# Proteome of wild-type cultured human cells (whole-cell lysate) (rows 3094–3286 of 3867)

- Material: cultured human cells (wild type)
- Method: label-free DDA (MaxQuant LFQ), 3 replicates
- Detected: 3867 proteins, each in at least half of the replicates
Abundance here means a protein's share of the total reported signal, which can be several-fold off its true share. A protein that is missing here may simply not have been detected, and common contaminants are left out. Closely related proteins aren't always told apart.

3094. MCAM – Cell surface glycoprotein MUC18 [P43121]; 23 ppm
3095. PTP4A2 – Protein tyrosine phosphatase type IVA 2 [Q12974]; 23 ppm
3096. GDE1 – Glycerophosphodiester phosphodiesterase 1 [Q9NZC3]; 23 ppm
3097. CNNM3 – Metal transporter CNNM3 [Q8NE01]; 23 ppm
3098. SCIN – Scinderin [Q9Y6U3]; 23 ppm
3099. SPG7 – Mitochondrial inner membrane m-AAA protease component paraplegin [Q9UQ90]; 23 ppm
3100. CSTB – Cystatin-B [P04080]; 23 ppm
3101. ABAT – 4-aminobutyrate aminotransferase, mitochondrial [P80404]; 23 ppm
3102. ZFYVE16 – Zinc finger FYVE domain-containing protein 16 [Q7Z3T8]; 23 ppm
3103. RAB31 – Ras-related protein Rab-31 [Q13636]; 23 ppm
3104. TK1 – Thymidine kinase, cytosolic [P04183]; 23 ppm
3105. SARM1 – NAD(+) hydrolase SARM1 [Q6SZW1]; 23 ppm
3106. GGCX – Vitamin K-dependent gamma-carboxylase [P38435]; 23 ppm
3107. ISCA1 – Iron-sulfur cluster assembly 1 homolog, mitochondrial [Q9BUE6]; 23 ppm
3108. MCMBP – Mini-chromosome maintenance complex-binding protein [Q9BTE3]; 23 ppm
3109. POLR3A – DNA-directed RNA polymerase III subunit RPC1 [O14802]; 23 ppm
3110. SLMAP – Sarcolemmal membrane-associated protein [Q14BN4]; 23 ppm
3111. SPRYD7 – SPRY domain-containing protein 7 [Q5W111]; 23 ppm
3112. BIRC5 – Baculoviral IAP repeat-containing protein 5 [O15392]; 23 ppm
3113. YIPF4 – Protein YIPF4 [Q9BSR8]; 23 ppm
3114. CPS1 – Carbamoyl-phosphate synthase [ammonia], mitochondrial [P31327]; 22 ppm
3115. PAPOLA – Poly(A) polymerase alpha [P51003]; 22 ppm
3116. OSBPL9 – Oxysterol-binding protein-related protein 9 [Q96SU4]; 22 ppm
3117. ITCH – E3 ubiquitin-protein ligase Itchy homolog [Q96J02]; 22 ppm
3118. FBXL20 – F-box/LRR-repeat protein 20 [Q96IG2]; 22 ppm
3119. PSMG3 – Proteasome assembly chaperone 3 [Q9BT73]; 22 ppm
3120. GEMIN6 – Gem-associated protein 6 [Q8WXD5]; 22 ppm
3121. TMF1 – TATA element modulatory factor [P82094]; 22 ppm
3122. PRRC1 – Protein PRRC1 [Q96M27]; 22 ppm
3123. POGLUT2 – Protein O-glucosyltransferase 2 [Q6UW63]; 22 ppm
3124. GIGYF2 – GRB10-interacting GYF protein 2 [Q6Y7W6]; 22 ppm
3125. SDHD – Succinate dehydrogenase [ubiquinone] cytochrome b small subunit, mitochondrial [O14521]; 22 ppm
3126. PUS7 – Pseudouridylate synthase 7 homolog [Q96PZ0]; 22 ppm
3127. METTL2B – tRNA N(3)-cytidine methyltransferase METTL2B [Q6P1Q9]; 22 ppm
3128. CEP55 – Centrosomal protein of 55 kDa [Q53EZ4]; 22 ppm
3129. ISG20L2 – Interferon-stimulated 20 kDa exonuclease-like 2 [Q9H9L3]; 22 ppm
3130. EXOC8 – Exocyst complex component 8 [Q8IYI6]; 22 ppm
3131. NTHL1 – Endonuclease III-like protein 1 [P78549]; 22 ppm
3132. GMPPB – Mannose-1-phosphate guanylyltransferase catalytic subunit beta [Q9Y5P6]; 22 ppm
3133. MRS2 – Magnesium transporter MRS2 homolog, mitochondrial [Q9HD23]; 22 ppm
3134. EFNB2 – Ephrin-B2 [P52799]; 22 ppm
3135. XXYLT1 – Xyloside xylosyltransferase 1 [Q8NBI6]; 22 ppm
3136. RELA – Transcription factor p65 [Q04206]; 22 ppm
3137. NAGLU – Alpha-N-acetylglucosaminidase [P54802]; 22 ppm
3138. COL4A1 – Collagen alpha-1(IV) chain [P02462]; 22 ppm
3139. APPL1 – DCC-interacting protein 13-alpha [Q9UKG1]; 22 ppm
3140. MAN2A1 – Alpha-mannosidase 2 [Q16706]; 22 ppm
3141. ATOX1 – Copper transport protein ATOX1 [O00244]; 22 ppm
3142. SGSH – N-sulphoglucosamine sulphohydrolase [P51688]; 22 ppm
3143. DTD1 – D-aminoacyl-tRNA deacylase 1 [Q8TEA8]; 22 ppm
3144. PRPSAP1 – Phosphoribosyl pyrophosphate synthase-associated protein 1 [Q14558]; 22 ppm
3145. ADPRS – ADP-ribosylhydrolase ARH3 [Q9NX46]; 22 ppm
3146. UNG – Uracil-DNA glycosylase [P13051]; 22 ppm
3147. AGL – Glycogen debranching enzyme [P35573]; 22 ppm
3148. GINS3 – DNA replication complex GINS protein PSF3 [Q9BRX5]; 22 ppm
3149. WDR26 – WD repeat-containing protein 26 [Q9H7D7]; 22 ppm
3150. CNOT1 – CCR4-NOT transcription complex subunit 1 [A5YKK6]; 22 ppm
3151. NHLRC2 – NHL repeat-containing protein 2 [Q8NBF2]; 22 ppm
3152. EDC3 – Enhancer of mRNA-decapping protein 3 [Q96F86]; 22 ppm
3153. FAM114A2 – Protein FAM114A2 [Q9NRY5]; 22 ppm
3154. TRUB2 – Pseudouridylate synthase TRUB2, mitochondrial [O95900]; 22 ppm
3155. ZNF280C – Zinc finger protein 280C [Q8ND82]; 22 ppm
3156. SELENOS – Selenoprotein S [Q9BQE4]; 22 ppm
3157. CDCA8 – Borealin [Q53HL2]; 22 ppm
3158. CCDC50 – Coiled-coil domain-containing protein 50 [Q8IVM0]; 22 ppm
3159. WDR11 – WD repeat-containing protein 11 [Q9BZH6]; 22 ppm
3160. EFL1 – Elongation factor-like GTPase 1 [Q7Z2Z2]; 22 ppm
3161. NRF1 – Nuclear respiratory factor 1 [Q16656]; 22 ppm
3162. GMDS – GDP-mannose 4,6 dehydratase [O60547]; 21 ppm
3163. WDR70 – WD repeat-containing protein 70 [Q9NW82]; 21 ppm
3164. SHOC2 – Leucine-rich repeat protein SHOC-2 [Q9UQ13]; 21 ppm
3165. ENY2 – Transcription and mRNA export factor ENY2 [Q9NPA8]; 21 ppm
3166. UBA6 – Ubiquitin-like modifier-activating enzyme 6 [A0AVT1]; 21 ppm
3167. RFC1 – Replication factor C subunit 1 [P35251]; 21 ppm
3168. DHX16 – Pre-mRNA-splicing factor ATP-dependent RNA helicase DHX16 [O60231]; 21 ppm
3169. SRP19 – Signal recognition particle 19 kDa protein [P09132]; 21 ppm
3170. NFYC – Nuclear transcription factor Y subunit gamma [Q13952]; 21 ppm
3171. YBEY – Endoribonuclease YbeY [P58557]; 21 ppm
3172. SFSWAP – Splicing factor, suppressor of white-apricot homolog [Q12872]; 21 ppm
3173. HOXA5/HOXC6/HOXC5/… – Homeobox protein Hox-A5 [P20719]; 21 ppm
3174. DNAJC1 – DnaJ homolog subfamily C member 1 [Q96KC8]; 21 ppm
3175. UBQLN4 – Ubiquilin-4 [Q9NRR5]; 21 ppm
3176. LGALS8 – Galectin-8 [O00214]; 21 ppm
3177. TAP2 – Antigen peptide transporter 2 [Q03519]; 21 ppm
3178. SPART – Spartin [Q8N0X7]; 21 ppm
3179. PLS1 – Plastin-1 [Q14651]; 21 ppm
3180. PDCD10 – Programmed cell death protein 10 [Q9BUL8]; 21 ppm
3181. POLR1E – DNA-directed RNA polymerase I subunit RPA49 [Q9GZS1]; 21 ppm
3182. WRNIP1 – ATPase WRNIP1 [Q96S55]; 21 ppm
3183. RNF40 – E3 ubiquitin-protein ligase BRE1B [O75150]; 21 ppm
3184. TTC1 – Tetratricopeptide repeat protein 1 [Q99614]; 21 ppm
3185. MARK2 – Serine/threonine-protein kinase MARK2 [Q7KZI7]; 21 ppm
3186. NXN – Nucleoredoxin [Q6DKJ4]; 21 ppm
3187. AKT2 – RAC-beta serine/threonine-protein kinase [P31751]; 21 ppm
3188. ITPR1 – Inositol 1,4,5-trisphosphate-gated calcium channel ITPR1 [Q14643]; 21 ppm
3189. PDP1 – [Pyruvate dehydrogenase [acetyl-transferring]]-phosphatase 1, mitochondrial [Q9P0J1]; 21 ppm
3190. PMVK – Phosphomevalonate kinase [Q15126]; 21 ppm
3191. OSTF1 – Osteoclast-stimulating factor 1 [Q92882]; 21 ppm
3192. EIF2B1 – Translation initiation factor eIF2B subunit alpha [Q14232]; 21 ppm
3193. ANKRD46 – Ankyrin repeat domain-containing protein 46 [Q86W74]; 21 ppm
3194. ITFG1 – T-cell immunomodulatory protein [Q8TB96]; 21 ppm
3195. RPE – Ribulose-phosphate 3-epimerase [Q96AT9]; 21 ppm
3196. ARIH1 – E3 ubiquitin-protein ligase ARIH1 [Q9Y4X5]; 21 ppm
3197. DDX31 – ATP-dependent DNA helicase DDX31 [Q9H8H2]; 21 ppm
3198. TMA16 – Translation machinery-associated protein 16 [Q96EY4]; 21 ppm
3199. NKAP – NF-kappa-B-activating protein [Q8N5F7]; 21 ppm
3200. MECR – Enoyl-[acyl-carrier-protein] reductase, mitochondrial [Q9BV79]; 21 ppm
3201. ORC3 – Origin recognition complex subunit 3 [Q9UBD5]; 21 ppm
3202. SPTBN2 – Spectrin beta chain, non-erythrocytic 2 [O15020]; 21 ppm
3203. TTC7B – Tetratricopeptide repeat protein 7B [Q86TV6]; 21 ppm
3204. ELP2 – Elongator complex protein 2 [Q6IA86]; 21 ppm
3205. NUDT9 – ADP-ribose pyrophosphatase, mitochondrial [Q9BW91]; 21 ppm
3206. DMAP1 – DNA methyltransferase 1-associated protein 1 [Q9NPF5]; 20 ppm
3207. POLG – DNA polymerase subunit gamma-1 [P54098]; 20 ppm
3208. FKBP14 – Peptidyl-prolyl cis-trans isomerase FKBP14 [Q9NWM8]; 20 ppm
3209. P3H4 – Endoplasmic reticulum protein SC65 [Q92791]; 20 ppm
3210. RNASEH2A – Ribonuclease H2 subunit A [O75792]; 20 ppm
3211. CAMLG – Guided entry of tail-anchored proteins factor CAMLG [P49069]; 20 ppm
3212. MTO1 – 5-taurinomethyluridine-[tRNA] synthase subunit MTO1, mitochondrial [Q9Y2Z2]; 20 ppm
3213. EMC9 – ER membrane protein complex subunit 9 [Q9Y3B6]; 20 ppm
3214. TNFRSF10A – Tumor necrosis factor receptor superfamily member 10A [O00220]; 20 ppm
3215. MUL1 – Mitochondrial ubiquitin ligase activator of NFKB 1 [Q969V5]; 20 ppm
3216. RAB3GAP2 – Rab3 GTPase-activating protein non-catalytic subunit [Q9H2M9]; 20 ppm
3217. STK11IP – Serine/threonine-protein kinase 11-interacting protein [Q8N1F8]; 20 ppm
3218. NOP9 – Nucleolar protein 9 [Q86U38]; 20 ppm
3219. IGSF8 – Immunoglobulin superfamily member 8 [Q969P0]; 20 ppm
3220. CDC23 – Cell division cycle protein 23 homolog [Q9UJX2]; 20 ppm
3221. ATP6V1F – V-type proton ATPase subunit F [Q16864]; 20 ppm
3222. USP36 – Ubiquitin carboxyl-terminal hydrolase 36 [Q9P275]; 20 ppm
3223. PNMA2 – Paraneoplastic antigen Ma2 [Q9UL42]; 20 ppm
3224. FARP2 – FERM, ARHGEF and pleckstrin domain-containing protein 2 [O94887]; 20 ppm
3225. NES – Nestin [P48681]; 20 ppm
3226. TAX1BP3 – Tax1-binding protein 3 [O14907]; 20 ppm
3227. SEPTIN6 – Septin-6 [Q14141]; 20 ppm
3228. TMEM201 – Transmembrane protein 201 [Q5SNT2]; 20 ppm
3229. PPT2 – Lysosomal thioesterase PPT2 [Q9UMR5]; 20 ppm
3230. HEXIM1 – Protein HEXIM1 [O94992]; 20 ppm
3231. PELO – Protein pelota homolog [Q9BRX2]; 20 ppm
3232. RAP2B – Ras-related protein Rap-2b [P61225]; 20 ppm
3233. SLC12A7 – Solute carrier family 12 member 7 [Q9Y666]; 20 ppm
3234. WDR41 – WD repeat-containing protein 41 [Q9HAD4]; 20 ppm
3235. SLFN11 – Schlafen family member 11 [Q7Z7L1]; 20 ppm
3236. POLD2 – DNA polymerase delta subunit 2 [P49005]; 20 ppm
3237. MCUR1 – Mitochondrial calcium uniporter regulator 1 [Q96AQ8]; 20 ppm
3238. UBE4A – Ubiquitin conjugation factor E4 A [Q14139]; 20 ppm
3239. PTPRF – Receptor-type tyrosine-protein phosphatase F [P10586]; 20 ppm
3240. PPM1F – Protein phosphatase 1F [P49593]; 20 ppm
3241. LACTB – Serine beta-lactamase-like protein LACTB, mitochondrial [P83111]; 20 ppm
3242. VPS33A – Vacuolar protein sorting-associated protein 33A [Q96AX1]; 20 ppm
3243. FADS1 – Acyl-CoA (8-3)-desaturase [O60427]; 20 ppm
3244. PSMD9 – 26S proteasome non-ATPase regulatory subunit 9 [O00233]; 20 ppm
3245. UBE2J1 – Ubiquitin-conjugating enzyme E2 J1 [Q9Y385]; 20 ppm
3246. APLP2 – Amyloid beta precursor like protein 2 [Q06481]; 20 ppm
3247. CTSL – Procathepsin L [P07711]; 20 ppm
3248. CA8 – Carbonic anhydrase-related protein [P35219]; 20 ppm
3249. TRIR – Telomerase RNA component interacting RNase [Q9BQ61]; 20 ppm
3250. PYGL – Glycogen phosphorylase, liver form [P06737]; 20 ppm
3251. CD109 – CD109 antigen [Q6YHK3]; 20 ppm
3252. MTFP1 – Mitochondrial fission process protein 1 [Q9UDX5]; 20 ppm
3253. NEMF – Ribosome quality control complex subunit NEMF [O60524]; 20 ppm
3254. ENTR1 – Endosome-associated-trafficking regulator 1 [Q96C92]; 20 ppm
3255. SMC6 – Structural maintenance of chromosomes protein 6 [Q96SB8]; 20 ppm
3256. RABEP1 – Rab GTPase-binding effector protein 1 [Q15276]; 20 ppm
3257. KLHL15 – Kelch-like protein 15 [Q96M94]; 20 ppm
3258. UBXN6 – UBX domain-containing protein 6 [Q9BZV1]; 20 ppm
3259. MTOR – Serine/threonine-protein kinase mTOR [P42345]; 20 ppm
3260. GFER – FAD-linked sulfhydryl oxidase ALR [P55789]; 20 ppm
3261. SEPTIN10 – Septin-10 [Q9P0V9]; 20 ppm
3262. CSNK1G2/CSNK1G3/CSNK1G1 – Casein kinase I isoform gamma-2 [P78368]; 19 ppm
3263. TIGAR – Fructose-2,6-bisphosphatase TIGAR [Q9NQ88]; 19 ppm
3264. ASPSCR1 – Tether containing UBX domain for GLUT4 [Q9BZE9]; 19 ppm
3265. TXLNG – Gamma-taxilin [Q9NUQ3]; 19 ppm
3266. MTARC2 – Mitochondrial amidoxime reducing component 2 [Q969Z3]; 19 ppm
3267. NOL8 – Nucleolar protein 8 [Q76FK4]; 19 ppm
3268. SLC12A9 – Solute carrier family 12 member 9 [Q9BXP2]; 19 ppm
3269. PNPLA6 – Patatin-like phospholipase domain-containing protein 6 [Q8IY17]; 19 ppm
3270. EI24 – Etoposide-induced protein 2.4 homolog [O14681]; 19 ppm
3271. AIRIM – AFG2-interacting ribosome maturation factor [Q9NX04]; 19 ppm
3272. RNF20 – E3 ubiquitin-protein ligase BRE1A [Q5VTR2]; 19 ppm
3273. PRIM2 – DNA primase large subunit [P49643]; 19 ppm
3274. AMFR – E3 ubiquitin-protein ligase AMFR [Q9UKV5]; 19 ppm
3275. PNKP – Bifunctional polynucleotide phosphatase/kinase [Q96T60]; 19 ppm
3276. SELENOO – Protein adenylyltransferase SelO, mitochondrial [Q9BVL4]; 19 ppm
3277. PRKAG1 – 5'-AMP-activated protein kinase subunit gamma-1 [P54619]; 19 ppm
3278. SRPK2 – SRSF protein kinase 2 [P78362]; 19 ppm
3279. POP1 – Ribonucleases P/MRP protein subunit POP1 [Q99575]; 19 ppm
3280. PCYT1A/PCYT1B – Choline-phosphate cytidylyltransferase A [P49585]; 19 ppm
3281. GSK3B – Glycogen synthase kinase-3 beta [P49841]; 19 ppm
3282. CDC16 – Cell division cycle protein 16 homolog [Q13042]; 19 ppm
3283. RBBP5 – Retinoblastoma-binding protein 5 [Q15291]; 19 ppm
3284. GCLM – Glutamate--cysteine ligase regulatory subunit [P48507]; 19 ppm
3285. STAU2 – Double-stranded RNA-binding protein Staufen homolog 2 [Q9NUL3]; 19 ppm
3286. NBAS – NBAS subunit of NRZ tethering complex [A2RRP1]; 19 ppm